Title: CLTCL1 Clathrin heavy chain in Gallus gallus

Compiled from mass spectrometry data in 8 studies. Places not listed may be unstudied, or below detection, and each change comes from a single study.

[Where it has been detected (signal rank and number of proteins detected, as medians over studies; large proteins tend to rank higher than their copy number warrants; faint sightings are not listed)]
- chondrogenic micromass culture	no. 840 of 5900 (1 study)
- bursa of Fabricius (Gallus gallus with Reticuloendotheliosis virus)	no. 860 of 5600 (1 study)
- midbrain	no. 960 of 5800 (1 study)
- liver	no. 1300 of 3300 (2 studies, 730 to 1800)
- DT40 cells	no. 1800 of 4100 (1 study)
- embryonic fibroblasts	no. 1600 of 2300 (1 study)

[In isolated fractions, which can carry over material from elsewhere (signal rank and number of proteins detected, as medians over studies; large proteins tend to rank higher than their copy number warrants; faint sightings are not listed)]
- pectoralis major muscle, sarcoplasmic reticulum	no. 460 of 1700 (1 study)